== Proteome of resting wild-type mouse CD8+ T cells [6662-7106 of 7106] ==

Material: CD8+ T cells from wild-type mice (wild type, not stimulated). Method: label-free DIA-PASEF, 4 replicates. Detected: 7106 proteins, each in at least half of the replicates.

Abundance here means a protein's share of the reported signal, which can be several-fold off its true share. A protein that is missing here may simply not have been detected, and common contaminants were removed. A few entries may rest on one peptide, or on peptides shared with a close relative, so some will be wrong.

DET1 homolog (Det1): 4.2 ppm; StAR-related lipid transfer (START) domain containing 4 (Stard4): 4.2 ppm; Tyrosine--tRNA ligase, cytoplasmic (Yars1): 4.2 ppm; Granulocyte colony-stimulating factor receptor (Csf3r): 4.2 ppm; Osteopetrosis-associated transmembrane protein 1 (Ostm1): 4.1 ppm; Spermatogenesis-associated protein 2 (Spata2): 4.1 ppm; Tumor necrosis factor receptor superfamily member 19L (Relt): 4.1 ppm; Solute carrier family 23 member 2 (Slc23a2): 4.1 ppm; C-X-C chemokine receptor type 3 (Cxcr3): 4.1 ppm; Ankyrin repeat domain-containing protein 49 (Ankrd49): 4.1 ppm; F-box only protein 33 (Fbxo33): 4.1 ppm; Glucose-induced degradation protein 4 homolog (Gid4): 4.1 ppm; Antileukoproteinase (Slpi): 4.1 ppm; Peroxisomal targeting signal 2 receptor (Pex7): 4.1 ppm; CASP8-associated protein 2 (Casp8ap2): 4.1 ppm; E3 ubiquitin-protein ligase TTC3 (Ttc3): 4.1 ppm; Tumor necrosis factor receptor superfamily member 22 (Tnfrsf22): 4.1 ppm; Pantothenate kinase 3 (Pank3): 4.1 ppm; Protein DGCR6 (Dgcr6): 4.1 ppm; Transcription factor MafG (Mafg): 4.1 ppm.
Integrin beta-6 (Itgb6): 4.1 ppm; MAPK regulated corepressor interacting protein 2 (Mcrip2): 4.1 ppm; Probable peptidyl-tRNA hydrolase (Ptrh1): 4 ppm; DNA polymerase epsilon catalytic subunit A (Pole): 4 ppm; Suppressor of tumorigenicity 7 protein (St7): 4 ppm; Tripartite motif-containing 30D (Trim30d): 4 ppm; Protein YIPF1 (Yipf1): 4 ppm; CAAX prenyl protease 2 (Rce1): 4 ppm; Genetic suppressor element 1 (Gse1): 4 ppm; Olfactory receptor (Or4k5): 4 ppm; Intraflagellar transport protein 27 homolog (Ift27): 4 ppm; Ras-related GTP-binding protein B (Rragb): 4 ppm; Kelch-like protein 41 (Klhl41): 4 ppm; AP-4 complex subunit epsilon-1 (Ap4e1): 4 ppm; Alpha-mannosidase 2x (Man2a2): 4 ppm; GPI-specific phospholipase A2-like PGAP3 (Pgap3): 4 ppm; C-type lectin domain family 16, member A (Clec16a): 3.9 ppm; La ribonucleoprotein domain family, member 1B (Larp1b): 3.9 ppm; SPRY domain containing 3 (Spryd3): 3.9 ppm; BLOC-1-related complex subunit 8 (Borcs8): 3.9 ppm.
Macoilin (Maco1): 3.9 ppm; Mitochondrial glutathione transporter SLC25A40 (Slc25a40): 3.9 ppm; Cytochrome P450 4V2 (Cyp4v2): 3.9 ppm; Zinc finger protein 266 (Zfp266): 3.9 ppm; LIM domain transcription factor LMO4 (Lmo4): 3.9 ppm; AT-rich interactive domain-containing protein 3A (Arid3a): 3.9 ppm; Interferon regulatory factor 8 (Irf8): 3.9 ppm; UPF0547 protein C16orf87 homolog (Q9CR55): 3.9 ppm; Myocyte enhancer factor 2C (Mef2c): 3.9 ppm; Trimeric intracellular cation channel type A (Tmem38a): 3.9 ppm; TNF receptor-associated factor 4 (Traf4): 3.9 ppm; DNL-type zinc finger protein (Dnlz): 3.8 ppm; G-protein coupled receptor 183 (Gpr183): 3.8 ppm; Aly/REF export factor 2 (Alyref2): 3.8 ppm; Kinesin-like protein KIF20B (Kif20b): 3.8 ppm; KRAB-containing zinc-finger protein KRAZ1 (Zfp53): 3.8 ppm; TGF-beta-activated kinase 1 and MAP3K7-binding protein 3 (Tab3): 3.8 ppm; ATP synthase subunit C lysine N-methyltransferase (Atpsckmt): 3.8 ppm; Ubiquitin carboxyl-terminal hydrolase 1 (Usp1): 3.8 ppm; Proton-activated chloride channel (Pacc1): 3.8 ppm.
Methylcytosine dioxygenase TET3 (Tet3): 3.8 ppm; Next to BRCA1 gene 1 protein (Nbr1): 3.8 ppm; Protein unc-119 homolog A (Unc119): 3.8 ppm; AP-5 complex subunit beta-1 (Ap5b1): 3.8 ppm; Germ cell-less protein-like 1 (Gmcl1): 3.8 ppm; RIKEN cDNA 5730455P16 gene (5730455P16Rik): 3.8 ppm; Trans-Golgi network integral membrane protein 1 (Tgoln1): 3.8 ppm; Catenin alpha-1 (Ctnna1): 3.8 ppm; HIG1 domain family member 2A (Higd2a): 3.7 ppm; Nucleic acid dioxygenase ALKBH1 (Alkbh1): 3.7 ppm; Interleukin-2 receptor subunit beta (Il2rb): 3.7 ppm; Zinc finger protein 428 (Znf428): 3.7 ppm; CUE domain-containing protein 2 (Cuedc2): 3.7 ppm; E3 ubiquitin-protein ligase TRIM35 (Trim35): 3.7 ppm; E3 ubiquitin-protein ligase HERC2 (Herc2): 3.7 ppm; Glioma pathogenesis-related protein 1 (Glipr1): 3.7 ppm; Predicted gene 10033 (Gm10033): 3.7 ppm; Kinesin-like protein KIF3A (Kif3a): 3.7 ppm; Thymosin beta (Tmsb15b1): 3.7 ppm; Metal regulatory transcription factor 1 (Mtf1): 3.7 ppm.
Myeloid-associated differentiation marker (Myadm): 3.7 ppm; Fibrillin-1 (Fbn1): 3.7 ppm; Zinc finger with KRAB and SCAN domains 4 (Zkscan4): 3.7 ppm; Neuralized-like protein 4 (Neurl4): 3.7 ppm; Ran guanine nucleotide release factor (Rangrf): 3.7 ppm; Phosphatidylinositol-3,5-bisphosphate 3-phosphatase MTMR14 (Mtmr14): 3.6 ppm; Retinoic acid receptor alpha (Rara): 3.6 ppm; Receptor-type tyrosine-protein phosphatase epsilon (Ptpre): 3.6 ppm; Expressed sequence AU041133 (AU041133): 3.6 ppm; Centromere protein H (Cenph): 3.6 ppm; Solute carrier family 12 member 6 (Slc12a6): 3.6 ppm; Mago homolog B, exon junction complex core component (Magohb): 3.6 ppm; Ubiquinol-cytochrome-c reductase complex assembly factor 3 (Uqcc3): 3.6 ppm; Mitochondrial transcription rescue factor 1 (Mtres1): 3.6 ppm; BAG family molecular chaperone regulator 3 (Bag3): 3.6 ppm; Ras-related protein Rab-13 (Rab13): 3.6 ppm; Adenine nucleotide translocase lysine N-methyltransferase (Antkmt): 3.6 ppm; IQ domain-containing protein E (Iqce): 3.6 ppm; Guanine nucleotide-binding protein subunit alpha-11 (Gna11): 3.6 ppm; MTRF1L release factor glutamine methyltransferase (Hemk1): 3.5 ppm.
AF4/FMR2 family, member 1 (Aff1): 3.5 ppm; 5-aminolevulinate synthase, non-specific, mitochondrial (Alas1): 3.5 ppm; C-X-C chemokine receptor type 4 (Cxcr4): 3.5 ppm; Uncharacterized aarF domain-containing protein kinase 5 (Adck5): 3.5 ppm; Kelch-like protein 11 (Klhl11): 3.5 ppm; Rho guanine nucleotide exchange factor (GEF) 11 (Arhgef11): 3.5 ppm; Guanine nucleotide-binding protein subunit beta-like protein 1 (Gnb1l): 3.5 ppm; Nocturnin (Noct): 3.5 ppm; Kelch-like protein 22 (Klhl22): 3.5 ppm; Sodium/potassium-transporting ATPase subunit alpha-2 (Atp1a2): 3.5 ppm; Piezo-type mechanosensitive ion channel component 1 (Piezo1): 3.5 ppm; Serine/threonine-protein kinase ULK1 (Ulk1): 3.5 ppm; Cordon-bleu protein-like 1 (Cobll1): 3.4 ppm; AN1-type zinc finger protein 5 (Zfand5): 3.4 ppm; ATP-binding cassette sub-family A member 2 (Abca2): 3.4 ppm; RAB3A interacting protein (Rab3ip): 3.4 ppm; Sterol regulatory element-binding protein cleavage-activating protein (Scap): 3.4 ppm; F-box only protein 9 (Fbxo9): 3.4 ppm; Kinesin-like protein KIFC1 (Kifc1): 3.4 ppm; Centromere protein U (Cenpu): 3.4 ppm.
Centromere protein T (Cenpt): 3.4 ppm; Rabenosyn-5 (Rbsn): 3.4 ppm; Sodium- and chloride-dependent taurine transporter (Slc6a6): 3.4 ppm; Fanconi anemia group I protein homolog (Fanci): 3.4 ppm; Erythroid differentiation-related factor 1 (Edrf1): 3.4 ppm; BTB/POZ domain-containing protein KCTD5 (Kctd5): 3.4 ppm; Zinc finger protein 414 (Znf414): 3.4 ppm; Insulin receptor substrate 2 (Irs2): 3.4 ppm; Transmembrane protein 181A (Tmem181a): 3.4 ppm; Threonine--tRNA ligase 2, cytoplasmic (Tars3): 3.4 ppm; DNA-binding protein REPIN1 (Repin1): 3.3 ppm; Protein kinase C gamma type (Prkcg): 3.3 ppm; Transmembrane protein 131 (Tmem131): 3.3 ppm; Guanine nucleotide exchange protein SMCR8 (Smcr8): 3.3 ppm; Delta(24)-sterol reductase (Dhcr24): 3.3 ppm; Palmitoyltransferase ZDHHC3 (Zdhhc3): 3.3 ppm; Y+L amino acid transporter 2 (Slc7a6): 3.3 ppm; Ubiquitin carboxyl-terminal hydrolase 33 (Usp33): 3.3 ppm; E3 SUMO-protein ligase EGR2 (Egr2): 3.3 ppm; U6 snRNA-associated Sm-like protein LSm5 (Lsm5): 3.3 ppm.
ER lumen protein-retaining receptor 3 (Kdelr3): 3.3 ppm; MPN domain-containing protein (Mpnd): 3.2 ppm; E3 ubiquitin-protein ligase RFWD3 (Rfwd3): 3.2 ppm; Mitogen-activated protein kinase kinase kinase 11 (Map3k11): 3.2 ppm; E3 ubiquitin-protein ligase MARCHF7 (Marchf7): 3.2 ppm; Activity-dependent neuroprotector homeobox protein 2 (Adnp2): 3.2 ppm; BTB/POZ domain-containing protein 9 (Btbd9): 3.2 ppm; Acyl-coenzyme A thioesterase 11 (Acot11): 3.2 ppm; Histone-lysine N-methyltransferase SETD5 (Setd5): 3.2 ppm; Septin-8 (Septin8): 3.2 ppm; Phospholipid-transporting ATPase ABCA3 (Abca3): 3.2 ppm; Microcephalin (Mcph1): 3.2 ppm; ETS domain-containing protein Elk-3 (Elk3): 3.2 ppm; 2'-5'-oligoadenylate synthase-like protein 2 (Oasl2): 3.2 ppm; E3 SUMO-protein ligase PIAS3 (Pias3): 3.2 ppm; GrpE protein homolog 2, mitochondrial (Grpel2): 3.2 ppm; Thiosulfate sulfurtransferase/rhodanese-like domain-containing protein 2 (Tstd2): 3.2 ppm; CXXC-type zinc finger protein 5 (Cxxc5): 3.2 ppm; Protein Atg16l2 (Atg16l2): 3.1 ppm; Protein disulfide isomerase Creld1 (Creld1): 3.1 ppm.
Adenine DNA glycosylase (Mutyh): 3.1 ppm; Calcium release-activated calcium channel protein 1 (Orai1): 3.1 ppm; Protein DPCD (Dpcd): 3.1 ppm; Peroxisome assembly protein 26 (Pex26): 3.1 ppm; U7 snRNA-associated Sm-like protein LSm10 (Lsm10): 3.1 ppm; Mitochondrial adenyl nucleotide antiporter SLC25A25 (Slc25a25): 3.1 ppm; Keratinocyte-associated transmembrane protein 2 (Kct2): 3.1 ppm; Kelch-like protein 20 (Klhl20): 3.1 ppm; [F-actin]-monooxygenase MICAL3 (Mical3): 3.1 ppm; Cytochrome c oxidase subunit 7A1, mitochondrial (Cox7a1): 3.1 ppm; Zinc finger FYVE domain-containing protein 16 (Zfyve16): 3.1 ppm; Microtubule-associated protein, RP/EB family, member 3 (Mapre3): 3.1 ppm; G patch domain-containing protein 2 (Gpatch2): 3 ppm; Polyadenylate-binding protein-interacting protein 2B (Paip2b): 3 ppm; High affinity 3',5'-cyclic-AMP phosphodiesterase 7A (Pde7a): 3 ppm; Sorting nexin 25 (Snx25): 3 ppm; Nuclear apoptosis-inducing factor 1 (Naif1): 3 ppm; Ubiquitin carboxyl-terminal hydrolase 42 (Usp42): 3 ppm; Bifunctional 3'-5' exonuclease/ATP-dependent helicase WRN (Wrn): 3 ppm; ATP-binding cassette sub-family B member 6 (Abcb6): 3 ppm.
Actin nucleation-promoting factor WASL (Wasl): 3 ppm; DENN domain-containing protein 1B (Dennd1b): 3 ppm; Protein cramped-like (Cramp1): 3 ppm; RUN and SH3 domain containing 1 (Rusc1): 2.9 ppm; Fanconi anemia core complex-associated protein 100 (Faap100): 2.9 ppm; Leucine-zipper-like transcriptional regulator 1 (Lztr1): 2.9 ppm; DNA-dependent metalloprotease SPRTN (Sprtn): 2.9 ppm; Cardiolipin synthase (CMP-forming) (Crls1): 2.9 ppm; E3 ubiquitin-protein ligase Praja-1 (Pja1): 2.9 ppm; Myoneurin (Mynn): 2.9 ppm; Zinc finger protein 445 (Znf445): 2.9 ppm; Epidermal growth factor receptor kinase substrate 8-like protein 1 (Eps8l1): 2.8 ppm; Uncharacterized protein C8orf76 homolog (Q9D2X8): 2.8 ppm; Synaptotagmin-like protein 3 (Sytl3): 2.8 ppm; Interferon regulatory factor 4 (Irf4): 2.8 ppm; Zinc finger protein 808 (Zfp808): 2.8 ppm; Mesoderm induction early response protein 3 (Mier3): 2.8 ppm; Kelch domain-containing protein 2 (Klhdc2): 2.8 ppm; Proteinase-activated receptor 4 (F2rl3): 2.8 ppm; Choline transporter-like protein 1 (Slc44a1): 2.8 ppm.
Pantothenate kinase 1 (Pank1): 2.8 ppm; Protein-L-isoaspartate O-methyltransferase domain-containing protein 2 (Pcmtd2): 2.8 ppm; Mixed lineage kinase domain-like protein (Mlkl): 2.8 ppm; SEC14-like protein 1 (Sec14l1): 2.7 ppm; VPS10 domain-containing receptor SorCS2 (Sorcs2): 2.7 ppm; High affinity immunoglobulin epsilon receptor subunit gamma (Fcer1g): 2.7 ppm; Transcriptional-regulating factor 1 (Trerf1): 2.7 ppm; Transmembrane protein 263 (Tmem263): 2.7 ppm; AT-rich interactive domain-containing protein 3B (Arid3b): 2.7 ppm; RIKEN cDNA 9430038I01 gene (9430038I01Rik): 2.7 ppm; Zinc finger matrin-type protein 1 (Zmat1): 2.7 ppm; Spermatogenesis-associated protein 2-like protein (Spata2l): 2.7 ppm; Protein FAM151B (Fam151b): 2.7 ppm; PHD finger protein 20 (Phf20): 2.6 ppm; Zinc finger protein 110 (Zfp110): 2.6 ppm; ATPase PAAT (Paat): 2.6 ppm; DDHD domain containing 1 (Ddhd1): 2.6 ppm; Regulator of cell cycle RGCC (Rgcc): 2.6 ppm; Chromatin assembly factor 1 subunit B (Chaf1b): 2.6 ppm; Perlecan (heparan sulfate proteoglycan 2) (Hspg2): 2.6 ppm.
Mitochondrial inner membrane protease subunit 2 (Immp2l): 2.6 ppm; MTOR-associated protein MEAK7 (Meak7): 2.6 ppm; Oxidized purine nucleoside triphosphate hydrolase (Nudt1): 2.6 ppm; DNA polymerase epsilon subunit 4 (Pole4): 2.6 ppm; Serine/threonine-protein kinase Nek1 (Nek1): 2.6 ppm; Alpha-N-acetyl-neuraminyl-2,3-beta-galactosyl-1,3-N-acetyl-galactosaminide alpha-2,6-sialyltransferase (St6galnac4): 2.6 ppm; A-kinase anchor protein 12 (Akap12): 2.6 ppm; DNA (cytosine-5)-methyltransferase 3B (Dnmt3b): 2.5 ppm; Polyadenylate-binding protein-interacting protein 2 (Paip2): 2.5 ppm; Cytospin-A (Specc1l): 2.5 ppm; Phospholipid transfer protein C2CD2L (C2cd2l): 2.5 ppm; Junctional adhesion molecule-like (Jaml): 2.5 ppm; LYR motif-containing protein 9 (Lyrm9): 2.5 ppm; DNA replication complex GINS protein PSF1 (Gins1): 2.5 ppm; RIKEN cDNA 1700017B05 gene (1700017B05Rik): 2.5 ppm; Immediate early response gene 5 protein (Ier5): 2.5 ppm; LysM and putative peptidoglycan-binding domain-containing protein 3 (Lysmd3): 2.5 ppm; Neurogenic locus notch homolog protein 1 (Notch1): 2.5 ppm; Cilia- and flagella-associated protein 97 (Cfap97): 2.5 ppm; Zinc finger protein 644 (Zfp644): 2.4 ppm.
Male-enhanced antigen 1 (Mea1): 2.4 ppm; Protein TEX261 (Tex261): 2.4 ppm; Zinc finger protein 977 (Zfp977): 2.4 ppm; Pannexin-1 (Panx1): 2.4 ppm; Phosphatidylinositol N-acetylglucosaminyltransferase subunit Q (Pigq): 2.4 ppm; E3 ubiquitin-protein ligase RNFT1 (Rnft1): 2.4 ppm; Merlin (Nf2): 2.4 ppm; Phospholipid scramblase 3 (Plscr3): 2.3 ppm; Coiled-coil domain-containing protein 77 (Ccdc77): 2.3 ppm; Predicted gene, 17655 (Gm17655): 2.3 ppm; Ubiquitin carboxyl-terminal hydrolase (Usp37): 2.3 ppm; Histone-lysine N-methyltransferase SUV39H2 (Suv39h2): 2.3 ppm; RIKEN cDNA A630089N07 gene (A630089N07Rik): 2.3 ppm; Galectin-related protein (Lgalsl): 2.3 ppm; Protein cornichon homolog 4 (Cnih4): 2.3 ppm; Patatin-like phospholipase domain-containing protein 6 (Pnpla6): 2.3 ppm; PLAGL2 (Plagl2): 2.3 ppm; Kinesin-like protein KIF23 (Kif23): 2.2 ppm; Mitochondrial ubiquitin ligase activator of NFKB 1 (Mul1): 2.2 ppm; Proline-rich nuclear receptor coactivator 1 (Pnrc1): 2.2 ppm.
Structure-specific endonuclease subunit MUS81 (Mus81): 2.2 ppm; Zinc finger protein 609 (Znf609): 2.2 ppm; ATPase family AAA domain-containing protein 5 (Atad5): 2.2 ppm; Ras-related protein Rap-2a (Rap2a): 2.2 ppm; Fructose-bisphosphate aldolase C (Aldoc): 2.2 ppm; Lysine-specific demethylase 4B (Kdm4b): 2.1 ppm; DNA polymerase eta (Polh): 2.1 ppm; RIKEN cDNA 4931406C07 gene (4931406C07Rik): 2.1 ppm; Armadillo repeat-containing protein 5 (Armc5): 2.1 ppm; Solute carrier family 35 member E2A (Slc35e2a): 2.1 ppm; Apoptosis-stimulating of p53 protein 2 (Tp53bp2): 2.1 ppm; Sugar transporter SWEET1 (Slc50a1): 2.1 ppm; Iron-responsive element-binding protein 2 (Ireb2): 2.1 ppm; Midnolin (Midn): 2.1 ppm; Peroxisomal biogenesis factor 39 (Pex39): 2.1 ppm; Zinc finger protein 748 (Zfp748): 2.1 ppm; Neurofibromin (Nf1): 2.1 ppm; Ski oncogene (Ski): 2.1 ppm; DDB1 and CUL4 associated factor 4 (Dcaf4): 2 ppm; GSK3B-interacting protein (Gskip): 2 ppm.
tRNA wybutosine-synthesizing protein 4 (Lcmt2): 2 ppm; Tumor necrosis factor receptor superfamily, member 14 (herpesvirus entry mediator) (Tnfrsf14): 2 ppm; Interferon alpha/beta receptor 1 (Ifnar1): 2 ppm; Cysteine sulfinic acid decarboxylase (Csad): 2 ppm; Ataxin-7 (Atxn7): 2 ppm; TATA box-binding protein-associated factor RNA polymerase I subunit D (Taf1d): 1.9 ppm; Protein S100-A8 (S100a8): 1.9 ppm; Ubiquitin carboxyl-terminal hydrolase isozyme L1 (Uchl1): 1.9 ppm; Fibronectin (Fn1): 1.9 ppm; CCAAT/enhancer-binding protein beta (Cebpb): 1.9 ppm; Protein FAM185A (Fam185a): 1.8 ppm; Aspartyl/asparaginyl beta-hydroxylase (Asph): 1.8 ppm; Protein FAM13B (Fam13b): 1.8 ppm; SUMO-interacting motif-containing protein 1 (Simc1): 1.8 ppm; Small acidic protein (Smap): 1.8 ppm; Phosphatidylinositol N-acetylglucosaminyltransferase subunit A (Piga): 1.7 ppm; Protein downstream neighbor of Son (Donson): 1.7 ppm; RNA-binding protein Ro60 (RO60): 1.7 ppm; Transmembrane protein 19 (Tmem19): 1.7 ppm; 5'-AMP-activated protein kinase subunit gamma-2 (Prkag2): 1.7 ppm.
Lysine-specific demethylase 6B (Kdm6b): 1.7 ppm; Alpha-ketoglutarate-dependent dioxygenase alkB homolog 7, mitochondrial (Alkbh7): 1.7 ppm; F-box/WD repeat-containing protein 4 (Fbxw4): 1.7 ppm; Hect domain and RLD 3 (Herc3): 1.7 ppm; WD repeat and FYVE domain-containing protein 2 (Wdfy2): 1.7 ppm; Forkhead box N2 (Foxn2): 1.7 ppm; SMC5-SMC6 complex localization factor protein 2 (Slf2): 1.7 ppm; Torsin-1A-interacting protein 2, isoform IFRG15 (Tor1aip2): 1.7 ppm; Intraflagellar transport protein 20 homolog (Ift20): 1.6 ppm; Peroxisomal leader peptide-processing protease (Tysnd1): 1.6 ppm; Thioredoxin-interacting protein (Txnip): 1.6 ppm; Insulin-like growth factor 1 receptor (Igf1r): 1.6 ppm; POU domain class 2-associating factor 1 (Pou2af1): 1.6 ppm; Protein mono-ADP-ribosyltransferase PARP8 (Parp8): 1.6 ppm; Protein tweety homolog 3 (Ttyh3): 1.6 ppm; Novel KRAB box and zinc finger, C2H2 type domain containing protein (Gm14305): 1.6 ppm; Mitoferrin-2 (Slc25a28): 1.6 ppm; Alkaline ceramidase (Acer3): 1.6 ppm; Ubiquitin carboxyl-terminal hydrolase 32 (Usp32): 1.6 ppm; Microsomal triglyceride transfer protein large subunit (Mttp): 1.6 ppm.
DNA-binding protein inhibitor ID-3 (Id3): 1.6 ppm; Zinc finger and BTB domain containing 25 (Zbtb25): 1.6 ppm; Endonuclease V (Endov): 1.6 ppm; Origin recognition complex, subunit 6 (Orc6): 1.6 ppm; Tumor necrosis factor receptor superfamily member 1B (Tnfrsf1b): 1.5 ppm; Methyltransferase-like protein 22 (Mettl22): 1.5 ppm; Voltage-dependent calcium channel subunit alpha-2/delta-1 (Cacna2d1): 1.5 ppm; Lysophosphatidic acid receptor 2 (Lpar2): 1.5 ppm; SAC3 domain-containing protein 1 (Sac3d1): 1.5 ppm; Junctional sarcoplasmic reticulum protein 1 (Jsrp1): 1.5 ppm; Ligand of Numb protein X 2 (Lnx2): 1.5 ppm; Centromere protein L (Cenpl): 1.5 ppm; UBA-like domain-containing protein 2 (Ubald2): 1.5 ppm; Run domain Beclin-1-interacting and cysteine-rich domain-containing protein (Rubcn): 1.5 ppm; ER degradation-enhancing alpha-mannosidase-like protein 1 (Edem1): 1.5 ppm; Acyl-coenzyme A diphosphatase NUDT19 (Nudt19): 1.5 ppm; DAZ-associated protein 2 (Dazap2): 1.5 ppm; Kunitz-type protease inhibitor 2 (Spint2): 1.4 ppm; Peroxisome proliferator-activated receptor gamma coactivator-related protein 1 (Pprc1): 1.4 ppm; Mediator of RNA polymerase II transcription subunit 9 (Med9): 1.4 ppm.
BICD family-like cargo adapter 1 (Bicdl1): 1.4 ppm; Zinc finger protein 59 (Zfp59): 1.4 ppm; DALR anticodon-binding domain-containing protein 3 (Dalrd3): 1.4 ppm; Kelch domain-containing protein 10 (Klhdc10): 1.4 ppm; Syntaxin-binding protein 1 (Stxbp1): 1.4 ppm; Cytosolic arginine sensor for mTORC1 subunit 2 (Castor2/Castor1): 1.4 ppm; Neurogenic locus notch homolog protein 2 (Notch2): 1.3 ppm; Transcription factor HIVEP3 (Hivep3): 1.3 ppm; AP-4 complex accessory subunit Tepsin (Tepsin): 1.3 ppm; Centrosomal protein of 95 kDa (Cep95): 1.3 ppm; Alpha/beta-tubulin-N-acetyltransferase 9 (Nat9): 1.3 ppm; RIKEN cDNA 4930523C07 gene (4930523C07Rik): 1.3 ppm; NAD-dependent protein lipoamidase sirtuin-4, mitochondrial (Sirt4): 1.3 ppm; Microsomal glutathione S-transferase 1 (Mgst1): 1.3 ppm; Myotilin (Myot): 1.3 ppm; TP53-regulated inhibitor of apoptosis 1 (Triap1): 1.3 ppm; Alpha-amylase 1 (Amy1): 1.3 ppm; Mitochondrial import inner membrane translocase subunit Tim10 B (Timm10b): 1.3 ppm; UDP-glucuronic acid decarboxylase 1 (Uxs1): 1.2 ppm; Chromobox protein homolog 2 (Cbx2): 1.2 ppm.
Ankyrin repeat and BTB/POZ domain-containing protein 2 (Abtb2): 1.2 ppm; U2 small nuclear RNA auxiliary factor 1-like 4 (U2af1l4): 1.2 ppm; Myosin binding protein C, slow-type (Mybpc1): 1.2 ppm; Adenomatous polyposis coli protein (Apc): 1.2 ppm; F-box only protein 21 (Fbxo21): 1.2 ppm; Synaptopodin-2 (Synpo2): 1.2 ppm; Predicted gene, 32687 (Gm32687): 1.2 ppm; Coiled-coil domain containing 28A (Ccdc28a): 1.2 ppm; Protein ARV1 (Arv1): 1.2 ppm; Max-like protein X (Mlx): 1.2 ppm; Ig alpha chain C region (P01878): 1.1 ppm; Interferon regulatory factor 6 (Irf6): 1.1 ppm; Serine/threonine-protein kinase Kist (Uhmk1): 1.1 ppm; N-acetylglucosamine-1-phosphotransferase subunits alpha/beta (Gnptab): 1.1 ppm; Myomesin-3 (Myom3): 1.1 ppm; Glucoside xylosyltransferase 1 (Gxylt1): 1.1 ppm; Small integral membrane protein 7 (Smim7): 1.1 ppm; Dolichol kinase (Dolk): 1.1 ppm; CBY1-interacting BAR domain-containing protein 1 (Cibar1): 1.1 ppm; Myb/SANT-like DNA-binding domain-containing protein 4 (Msantd4): 1.1 ppm.
CD180 antigen (Cd180): 1.1 ppm; Predicted gene 14399 (Gm14399): 1.1 ppm; ATP-binding cassette sub-family B member 10, mitochondrial (Abcb10): 1.1 ppm; Coiled-coil domain-containing protein 126 (Ccdc126): 1.1 ppm; Protein BTG2 (Btg2): 1.1 ppm; GPN-loop GTPase 2 (Gpn2): 1.1 ppm; Keratin, type I cytoskeletal 18 (Krt18): 1.1 ppm; DNA helicase MCM9 (Mcm9): 1.1 ppm; Urokinase plasminogen activator surface receptor (Plaur): 1 ppm; WD repeat, SAM and U-box domain-containing protein 1 (Wdsub1): 1 ppm; E3 ubiquitin-protein ligase SH3RF1 (Sh3rf1): 1 ppm; Uncharacterized protein C2orf42 homolog (Q8R3C1): 1 ppm; Aminopeptidase N (Anpep): 1 ppm; Sodium-dependent phosphate transporter 2 (Slc20a2): 1 ppm; Collagen alpha-1(I) chain (Col1a1): 1 ppm; SRR1-like protein (Srrd): 1 ppm; Speckle-type POZ protein (Spop): 0.99 ppm; DNA annealing helicase and endonuclease ZRANB3 (Zranb3): 0.98 ppm; Protein FAM117B (Fam117b): 0.98 ppm; Predicted gene 10778 (Gm10778): 0.97 ppm.
Ski-like protein (Skil): 0.97 ppm; DnaJ homolog subfamily C member 25 (Dnajc25): 0.97 ppm; Cyclin-dependent kinase 4 inhibitor D (Cdkn2d): 0.97 ppm; Armadillo repeat-containing X-linked protein 3 (Armcx3): 0.96 ppm; RIKEN cDNA 2010315B03 gene (2010315B03Rik): 0.96 ppm; TELO2-interacting protein 2 (Tti2): 0.96 ppm; Estrogen related receptor, alpha (Esrra): 0.95 ppm; Zinc finger protein 507 (Znf507): 0.94 ppm; D-2-hydroxyglutarate dehydrogenase, mitochondrial (D2hgdh): 0.93 ppm; Protein MMS22-like (Mms22l): 0.92 ppm; Lymphocyte transmembrane adapter 1 (Lax1): 0.91 ppm; Activated leukocyte cell adhesion molecule (Alcam): 0.9 ppm; Small integral membrane protein 11 (Smim11): 0.9 ppm; DNA polymerase iota (Poli): 0.89 ppm; TGF-beta receptor type-1 (Tgfbr1): 0.88 ppm; Solute carrier family 25 member 36 (Slc25a36): 0.88 ppm; R3H domain-containing protein 2 (R3hdm2): 0.86 ppm; Pluripotency associated transcript 25 (Platr25): 0.85 ppm; Zinc finger protein 653 (Znf653): 0.83 ppm; Zinc finger protein 169 (Zfp169): 0.83 ppm.
Ras association domain-containing protein 7 (Rassf7): 0.83 ppm; Deoxyribonuclease-2-alpha (Dnase2): 0.81 ppm; RAB6A-GEF complex partner protein 2 (Rgp1): 0.79 ppm; Pancreatic alpha-amylase 2a5 (Amy2a5): 0.78 ppm; FERM domain-containing protein 4A (Frmd4a): 0.78 ppm; TM2 domain-containing protein 2 (Tm2d2): 0.74 ppm; Ribosomal protein S6 kinase delta-1 (Rps6kc1): 0.74 ppm; Leucine zipper protein 1 (Luzp1): 0.72 ppm; Zinc finger protein 472 (Zfp472): 0.68 ppm; Tetratricopeptide repeat protein 7B (Ttc7b): 0.66 ppm; Divergent protein kinase domain 2A (Dipk2a): 0.65 ppm; PDZ and LIM domain 3 (Pdlim3): 0.65 ppm; Volume-regulated anion channel subunit LRRC8D (Lrrc8d): 0.64 ppm; Signal-induced proliferation-associated 1-like protein 3 (Sipa1l3): 0.63 ppm; Early growth response protein 3 (Egr3): 0.62 ppm; Runt-related transcription factor (Runx2): 0.62 ppm; Sentrin-specific protease 5 (Senp5): 0.62 ppm; Tetratricopeptide repeat protein 17 (Ttc17): 0.59 ppm; Normal mucosa of esophagus-specific gene 1 protein (Nmes1): 0.57 ppm; mRNA decay activator protein ZFP36 (Zfp36): 0.54 ppm.
Nucleoside diphosphate kinase 6 (Nme6): 0.51 ppm; Arf-GAP with coiled-coil, ANK repeat and PH domain-containing protein (Acap3): 0.48 ppm; RNA-binding protein with multiple splicing (Rbpms): 0.47 ppm; Mevalonate kinase (Mvk): 0.47 ppm; Transcription factor MafF (Maff): 0.23 ppm.